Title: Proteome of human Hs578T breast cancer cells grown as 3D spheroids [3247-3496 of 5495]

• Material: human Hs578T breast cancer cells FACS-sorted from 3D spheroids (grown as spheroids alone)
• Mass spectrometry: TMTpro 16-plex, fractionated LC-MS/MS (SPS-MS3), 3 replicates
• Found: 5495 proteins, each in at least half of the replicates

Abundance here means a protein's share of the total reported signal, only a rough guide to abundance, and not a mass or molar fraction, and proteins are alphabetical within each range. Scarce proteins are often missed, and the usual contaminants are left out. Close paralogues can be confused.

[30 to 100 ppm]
gene	accession	name
ACOX3	O15254	Peroxisomal acyl-coenzyme A oxidase 3
ACP2	P11117	Lysosomal acid phosphatase
ACTR6	Q9GZN1	Actin-related protein 6
ADARB1	P78563	Double-stranded RNA-specific editase 1
ADRM1	Q16186	Proteasomal ubiquitin receptor ADRM1
AFAP1L2	Q8N4X5	Actin filament-associated protein 1-like 2
AFG2B	Q9BVQ7	ATPase family gene 2 protein homolog B
AGFG2	O95081	Arf-GAP domain and FG repeat-containing protein 2
AIFM2	Q9BRQ8	Ferroptosis suppressor protein 1
ANKRD11	Q6UB99	Ankyrin repeat domain-containing protein 11
ANKRD13A	Q8IZ07	Ankyrin repeat domain-containing protein 13A
ANKRD52	Q8NB46	Serine/threonine-protein phosphatase 6 regulatory ankyrin repeat subunit C
ANXA9	O76027	Annexin A9
ARHGAP45	Q92619	Rho GTPase-activating protein 45
ARK2N	Q96B23	Protein ARK2N
ARL6	Q9H0F7	ADP-ribosylation factor-like protein 6
ATXN3	P54252	Ataxin-3
BAZ1A	Q9NRL2	Bromodomain adjacent to zinc finger domain protein 1A
BCL9L	Q86UU0	B-cell CLL/lymphoma 9-like protein
BRCC3	P46736	Lys-63-specific deubiquitinase BRCC36
BRD8	Q9H0E9	Bromodomain-containing protein 8
BRIX1	Q8TDN6	Ribosome biogenesis protein BRX1 homolog
C1GALT1C1	Q96EU7	C1GALT1-specific chaperone 1
C3orf38	Q5JPI3	Uncharacterized protein C3orf38
CAMKK2	Q96RR4	Calcium/calmodulin-dependent protein kinase kinase 2
CARD10	Q9BWT7	Caspase recruitment domain-containing protein 10
CASKIN2	Q8WXE0	Caskin-2
CBX4	O00257	E3 SUMO-protein ligase CBX4
CCDC112	Q8NEF3	Coiled-coil domain-containing protein 112
CCDC174	Q6PII3	Coiled-coil domain-containing protein 174
CCN1	O00622	CCN family member 1
CCN2	P29279	CCN family member 2
CDC23	Q9UJX2	Cell division cycle protein 23 homolog
CDC45	O75419	Cell division control protein 45 homolog
CDCA2	Q69YH5	Cell division cycle-associated protein 2
CDK7	P50613	Cyclin-dependent kinase 7
CEP44	Q9C0F1	Centrosomal protein of 44 kDa
CHD1	O14646	Chromodomain-helicase-DNA-binding protein 1
CLK2	P49760	Dual specificity protein kinase CLK2
CLTA	P09496	Clathrin light chain A
CNPY3	Q9BT09	Protein canopy homolog 3
COG2	Q14746	Conserved oligomeric Golgi complex subunit 2
COMMD1	Q8N668	COMM domain-containing protein 1
COMMD9	Q9P000	COMM domain-containing protein 9
COPS7B	Q9H9Q2	COP9 signalosome complex subunit 7b
CRYZL1	O95825	Quinone oxidoreductase-like protein 1
CUTA	O60888	Protein CutA
CXorf38	Q8TB03	Uncharacterized protein CXorf38
CYTH2	Q99418	Cytohesin-2
DCTD	P32321	Deoxycytidylate deaminase
DESI1	Q6ICB0	Desumoylating isopeptidase 1
DHX37	Q8IY37	Probable ATP-dependent RNA helicase DHX37
DHX57	Q6P158	Putative ATP-dependent RNA helicase DHX57
DICER1	Q9UPY3	Endoribonuclease Dicer
DNLZ	Q5SXM8	DNL-type zinc finger protein
DYNC2LI1	Q8TCX1	Cytoplasmic dynein 2 light intermediate chain 1
E9PCH4	E9PCH4	Rap guanine nucleotide exchange factor 6
ECE1	P42892	Endothelin-converting enzyme 1
EDF1	O60869	Endothelial differentiation-related factor 1
EED	O75530	Polycomb protein EED
ELP5	Q8TE02	Elongator complex protein 5
ELP6	Q0PNE2	Elongator complex protein 6
ENPP1	P22413	Ectonucleotide pyrophosphatase/phosphodiesterase family member 1
ENTPD5	O75356	Nucleoside diphosphate phosphatase ENTPD5
EPB41L4B	Q9H329	Band 4.1-like protein 4B
ERCC2	P18074	General transcription and DNA repair factor IIH helicase subunit XPD
ERICH1	Q86X53	Glutamate-rich protein 1
ESYT2	A0FGR8	Extended synaptotagmin-2
FIG4	Q92562	Polyphosphoinositide phosphatase
FNIP1	Q8TF40	Folliculin-interacting protein 1
FOCAD	Q5VW36	Focadhesin
GALNS	P34059	N-acetylgalactosamine-6-sulfatase
GATB	O75879	Glutamyl-tRNA(Gln) amidotransferase subunit B, mitochondrial
GCSH	P23434	Glycine cleavage system H protein, mitochondrial
GINS3	Q9BRX5	DNA replication complex GINS protein PSF3
GNAI3	P08754	Guanine nucleotide-binding protein G(i) subunit alpha-3
GNAQ	P50148	Guanine nucleotide-binding protein G(q) subunit alpha
GNPTG	Q9UJJ9	N-acetylglucosamine-1-phosphotransferase subunit gamma
GORASP1	Q9BQQ3	Golgi reassembly-stacking protein 1
GPX7	Q96SL4	Glutathione peroxidase 7
GTF2H1	P32780	General transcription factor IIH subunit 1
GTF3C2	Q8WUA4	General transcription factor 3C polypeptide 2
HAUS5	O94927	HAUS augmin-like complex subunit 5
HAUS7	Q99871	HAUS augmin-like complex subunit 7
HDHD5	Q9BXW7	Haloacid dehalogenase-like hydrolase domain-containing 5
HEATR3	Q7Z4Q2	HEAT repeat-containing protein 3
HELLS	Q9NRZ9	Lymphoid-specific helicase
HELZ2	Q9BYK8	3'-5' exoribonuclease HELZ2
HIKESHI	Q53FT3	Protein Hikeshi
HINT2	Q9BX68	Adenosine 5'-monophosphoramidase HINT2
HSP90AA4P	Q58FG1	Putative heat shock protein HSP 90-alpha A4
HSPA1L	P34931	Heat shock 70 kDa protein 1-like
HYPK	Q9NX55	Huntingtin-interacting protein K
IFIT2	P09913	Interferon-induced protein with tetratricopeptide repeats 2
IFT57	Q9NWB7	Intraflagellar transport protein 57 homolog
ILKAP	Q9H0C8	Integrin-linked kinase-associated serine/threonine phosphatase 2C
IMMT	Q16891	MICOS complex subunit MIC60
INTS3	Q68E01	Integrator complex subunit 3
IRAK4	Q9NWZ3	Interleukin-1 receptor-associated kinase 4
IRF2BP1	Q8IU81	Interferon regulatory factor 2-binding protein 1
KATNA1	O75449	Katanin p60 ATPase-containing subunit A1
KATNB1	Q9BVA0	Katanin p80 WD40 repeat-containing subunit B1
KDM1B	Q8NB78	Lysine-specific histone demethylase 2
KIAA0930	Q6ICG6	Uncharacterized protein KIAA0930
KIF21A	Q7Z4S6	Kinesin-like protein KIF21A
L1CAM	P32004	Neural cell adhesion molecule L1
LAMTOR2	Q9Y2Q5	Ragulator complex protein LAMTOR2
LAS1L	Q9Y4W2	Ribosomal biogenesis protein LAS1L
LRCH1	Q9Y2L9	Leucine-rich repeat and calponin homology domain-containing protein 1
LRWD1	Q9UFC0	Leucine-rich repeat and WD repeat-containing protein 1
LUM	P51884	Lumican
LYSMD2	Q8IV50	LysM and putative peptidoglycan-binding domain-containing protein 2
LZTS2	Q9BRK4	Leucine zipper putative tumor suppressor 2
MAGED1	Q9Y5V3	Melanoma-associated antigen D1
MAK16	Q9BXY0	Protein MAK16 homolog
MAN1A2	O60476	Mannosyl-oligosaccharide 1,2-alpha-mannosidase IB
MBD2	Q9UBB5	Methyl-CpG-binding domain protein 2
MCRIP1	C9JLW8	Mapk-regulated corepressor-interacting protein 1
MED13	Q9UHV7	Mediator of RNA polymerase II transcription subunit 13
MED24	O75448	Mediator of RNA polymerase II transcription subunit 24
MED4	Q9NPJ6	Mediator of RNA polymerase II transcription subunit 4
METTL26	Q96S19	Methyltransferase-like 26
MGAT2	Q10469	Alpha-1,6-mannosyl-glycoprotein 2-beta-N-acetylglucosaminyltransferase
MIB1	Q86YT6	E3 ubiquitin-protein ligase MIB1
MISP	Q8IVT2	Mitotic interactor and substrate of PLK1
MLLT1	Q03111	Protein ENL
MON1A	Q86VX9	Vacuolar fusion protein MON1 homolog A
MPG	P29372	DNA-3-methyladenine glycosylase
MPHOSPH9	Q99550	M-phase phosphoprotein 9
MPP1	Q00013	55 kDa erythrocyte membrane protein
MRPL46	Q9H2W6	Large ribosomal subunit protein mL46
MRPS25	P82663	Small ribosomal subunit protein mS25
MRPS26	Q9BYN8	Small ribosomal subunit protein mS26
MTIF2	P46199	Translation initiation factor IF-2, mitochondrial
MTMR12	Q9C0I1	Myotubularin-related protein 12
MTMR9	Q96QG7	Myotubularin-related protein 9
MTPN	P58546	Myotrophin
MTX1	Q13505	Metaxin-1
MTX2	O75431	Metaxin-2
NAA30	Q147X3	N-alpha-acetyltransferase 30
NAF1	Q96HR8	H/ACA ribonucleoprotein complex non-core subunit NAF1
NARS2	Q96I59	Asparaginyl-tRNA synthetase
NCAPD3	P42695	Condensin-2 complex subunit D3
NCK2	O43639	Cytoplasmic protein NCK2
NDUFA12	Q9UI09	NADH dehydrogenase [ubiquinone] 1 alpha subcomplex subunit 12
NDUFAF2	Q8N183	NADH dehydrogenase [ubiquinone] 1 alpha subcomplex assembly factor 2
NFKBIB	Q15653	NF-kappa-B inhibitor beta
NHSL3	Q9P206	NHS-like protein 3
NME7	Q9Y5B8	Nucleoside diphosphate kinase homolog 7
NT5DC2	Q9H857	5'-nucleotidase domain-containing protein 2
NUP58	Q9BVL2	Nucleoporin p58/p45
OLFML3	Q9NRN5	Olfactomedin-like protein 3
OSBPL8	Q9BZF1	Oxysterol-binding protein-related protein 8
PARP14	Q460N5	Protein mono-ADP-ribosyltransferase PARP14
PCBP3	P57721	Poly(rC)-binding protein 3
PCDHA3	Q9Y5H8	Protocadherin alpha-3
PCOLCE	Q15113	Procollagen C-endopeptidase enhancer 1
PFDN4	Q9NQP4	Prefoldin subunit 4
PHF23	Q9BUL5	PHD finger protein 23
PIK3C2A	O00443	Phosphatidylinositol 4-phosphate 3-kinase C2 domain-containing subunit alpha
POLR2L	P62875	DNA-directed RNA polymerases I, II, and III subunit RPABC5
PPOX	P50336	Protoporphyrinogen oxidase
PPP1R3D	O95685	Protein phosphatase 1 regulatory subunit 3D
PPP6C	O00743	Serine/threonine-protein phosphatase 6 catalytic subunit
PRKRIP1	Q9H875	PRKR-interacting protein 1
PTEN	P60484	Phosphatidylinositol 3,4,5-trisphosphate 3-phosphatase and dual-specificity protein phosphatase PTEN
PTPRJ	Q12913	Receptor-type tyrosine-protein phosphatase eta
PTPRS	Q13332	Receptor-type tyrosine-protein phosphatase S
PXK	Q7Z7A4	PX domain-containing protein kinase-like protein
QTRT1	Q9BXR0	Queuine tRNA-ribosyltransferase catalytic subunit 1
RAB4A	P20338	Ras-related protein Rab-4A
RABEPK	Q7Z6M1	Rab9 effector protein with kelch motifs
RABGGTB	P53611	Geranylgeranyl transferase type-2 subunit beta
RBM19	Q9Y4C8	Probable RNA-binding protein 19
RBPJ	Q06330	Recombining binding protein suppressor of hairless
RBSN	Q9H1K0	Rabenosyn-5
RFK	Q969G6	Riboflavin kinase
RFTN1	Q14699	Raftlin
RGPD5	Q99666	RANBP2-like and GRIP domain-containing protein 5/6
RIOX1	Q9H6W3	Ribosomal oxygenase 1
RNASEH2C	Q8TDP1	Ribonuclease H2 subunit C
RNF41	Q9H4P4	E3 ubiquitin-protein ligase NRDP1
RPUSD2	Q8IZ73	Pseudouridylate synthase RPUSD2
RRP15	Q9Y3B9	RRP15-like protein
RSL24D1	Q9UHA3	Probable ribosome biogenesis protein RLP24
RTN3	O95197	Reticulon-3
RUFY3	Q7L099	Protein RUFY3
RUNX2	Q13950	Runt-related transcription factor 2
SAMD9	Q5K651	Sterile alpha motif domain-containing protein 9
SAV1	Q9H4B6	Protein salvador homolog 1
SBF1	O95248	Myotubularin-related protein 5
SCAF11	Q99590	Protein SCAF11
SDHD	A0A1W2PNY0	Succinate dehydrogenase complex subunit D
SEC61B	P60468	Protein transport protein Sec61 subunit beta
SELENOO	Q9BVL4	Protein adenylyltransferase SelO, mitochondrial
SETD1A	O15047	Histone-lysine N-methyltransferase SETD1A
SF3B4	Q15427	Splicing factor 3B subunit 4
SH3D19	Q5HYK7	SH3 domain-containing protein 19
SIPA1	Q96FS4	Signal-induced proliferation-associated protein 1
SIPA1L3	O60292	Signal-induced proliferation-associated 1-like protein 3
SKA2	Q8WVK7	Spindle and kinetochore-associated protein 2
SMARCD1	Q96GM5	SWI/SNF-related matrix-associated actin-dependent regulator of chromatin subfamily D member 1
SMYD4	Q8IYR2	Protein-lysine N-methyltransferase SMYD4
SNX15	Q9NRS6	Sorting nexin-15
SSH1	Q8WYL5	Protein phosphatase Slingshot homolog 1
ST3GAL1	Q11201	CMP-N-acetylneuraminate-beta-galactosamide-alpha-2,3-sialyltransferase 1
STAG1	Q8WVM7	Cohesin subunit SA-1
STARD13	Q9Y3M8	StAR-related lipid transfer protein 13
STK11IP	Q8N1F8	Serine/threonine-protein kinase 11-interacting protein
STX6	O43752	Syntaxin-6
STX7	O15400	Syntaxin-7
SUMO1	P63165	Small ubiquitin-related modifier 1
SURF4	O15260	Surfeit locus protein 4
SURF6	O75683	Surfeit locus protein 6
TAF2	Q6P1X5	Transcription initiation factor TFIID subunit 2
TAF7	Q15545	Transcription initiation factor TFIID subunit 7
TAOK1	Q7L7X3	Serine/threonine-protein kinase TAO1
TAOK2	Q9UL54	Serine/threonine-protein kinase TAO2
TARS3	A2RTX5	Threonine--tRNA ligase 2, cytoplasmic
TBC1D22B	Q9NU19	TBC1 domain family member 22B
TCAF1	Q9Y4C2	TRPM8 channel-associated factor 1
TDRD3	Q9H7E2	Tudor domain-containing protein 3
TICAM2	Q86XR7	TIR domain-containing adapter molecule 2
TIMELESS	Q9UNS1	Protein timeless homolog
TMED2	Q15363	Transmembrane emp24 domain-containing protein 2
TMEM123	Q8N131	Porimin
TNPO3	Q9Y5L0	Transportin-3
TOP3B	O95985	DNA topoisomerase 3-beta-1
TPPP3	Q9BW30	Tubulin polymerization-promoting protein family member 3
TRAPPC10	P48553	Trafficking protein particle complex subunit 10
TRIM3	O75382	Tripartite motif-containing protein 3
TRIP4	Q15650	Activating signal cointegrator 1
UBE3C	Q15386	Ubiquitin-protein ligase E3C
UBR2	Q8IWV8	E3 ubiquitin-protein ligase UBR2
UBR3	Q6ZT12	E3 ubiquitin-protein ligase UBR3
UBR7	Q8N806	Putative E3 ubiquitin-protein ligase UBR7
UCK2	Q9BZX2	Uridine-cytidine kinase 2
USP3	Q9Y6I4	Ubiquitin carboxyl-terminal hydrolase 3
VPS37A	Q8NEZ2	Vacuolar protein sorting-associated protein 37A
VPS50	Q96JG6	Syndetin
WASHC3	Q9Y3C0	WASH complex subunit 3
WDR55	Q9H6Y2	WD repeat-containing protein 55
WIPF2	Q8TF74	WAS/WASL-interacting protein family member 2
WIZ	O95785	Protein Wiz
YAP1	P46937	Transcriptional coactivator YAP1
ZCCHC17	Q9NP64	Zinc finger CCHC domain-containing protein 17
ZHX2	Q9Y6X8	Zinc fingers and homeoboxes protein 2
ZNF148	Q9UQR1	Zinc finger protein 148
ZNF330	Q9Y3S2	Zinc finger protein 330
ZYG11B	Q9C0D3	Protein zyg-11 homolog B